# CAPN2 Calpain-2 catalytic subunit, Sus scrofa

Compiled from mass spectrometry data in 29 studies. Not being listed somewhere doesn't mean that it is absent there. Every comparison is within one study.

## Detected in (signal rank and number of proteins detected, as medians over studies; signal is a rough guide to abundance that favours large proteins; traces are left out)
lung	no. 160 of 4200 (2 studies, 120 to 200)
lung	no. 170 of 4600 (1 study)
stomach fundus	no. 130 of 2400 (1 study)
artery	no. 120 of 2100 (1 study)
lung lower lobe	no. 170 of 3200 (1 study)
IPEC-J2 cells (Sus scrofa with Salmonella enterica)	no. 150 of 2100 (1 study)
lung upper lobe	no. 180 of 2900 (1 study)
IPEC-J2 cells	no. 170 of 2000 (1 study)
stomach pylorus	no. 230 of 3000 (1 study)
distal colon	no. 250 of 3200 (1 study)
breast	no. 220 of 2200 (1 study)
small intestine submucosa	no. 200 of 1300 (1 study)
pancreatic ductal organoids	no. 610 of 8300 (1 study)
anterior pituitary cells	no. 550 of 6400 (1 study)
vocal fold	no. 310 of 1600 (1 study)
airway leukocytes	no. 390 of 2400 (1 study)
endometrium	no. 600 of 5100 (1 study)
kidney	no. 600 of 3300 (1 study)
cecum	no. 620 of 3500 (1 study)
peripheral blood mononuclear cells	no. 560 of 2800 (1 study)
left atrium	no. 770 of 5200 (1 study)
longissimus dorsi muscle	no. 770 of 5100 (1 study)
right ventricle	no. 780 of 5000 (1 study)
heart left ventricle	no. 560 of 2400 (2 studies, 510 to 600)
right atrium	no. 840 of 5200 (1 study)
left ventricle	no. 840 of 5000 (1 study)
caudate nucleus	no. 920 of 5100 (1 study)
proximal colon	no. 880 of 3500 (1 study)
cerebral cortex	no. 1000 of 4600 (1 study)
heart	no. 780 of 2400 (1 study)
duodenum	no. 1100 of 3500 (1 study)
skeletal muscle	no. 810 of 1900 (2 studies, 510 to 1100)
blood plasma	no. 620 of 1000 (1 study)
fermented sausage (Sus scrofa with Lactococcus lactis)	no. 890 of 1900 (1 study)
jejunum (Sus scrofa domesticus with Porcine epidemic diarrhea virus)	no. 750 of 1300 (1 study)
jejunum	no. 770 of 1300 (1 study)
ileum	no. 1300 of 3300 (1 study)
granulosa cells	no. 1400 of 3700 (2 studies, 1100 to 1600)
liver	no. 2000 of 5600 (1 study)
jejunum	no. 2100 of 3500 (1 study)
pancreas	no. 3000 of 6500 (2 studies, 2600 to 3300)

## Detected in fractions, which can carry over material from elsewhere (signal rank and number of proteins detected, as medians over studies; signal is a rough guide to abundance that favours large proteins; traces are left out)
oviductal fluid, extracellular vesicles	no. 50 of 180 (1 study)
artery, decellularized extracellular matrix	no. 220 of 2400 (1 study)
breast, decellularized extracellular matrix	no. 270 of 1300 (1 study)

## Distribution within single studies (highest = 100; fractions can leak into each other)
distal colon 100, proximal colon 73, jejunum 43

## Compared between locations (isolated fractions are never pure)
gastrointestinal mucus of adult pig | jejunum vs proximal colon | 1.6x lower (n=3)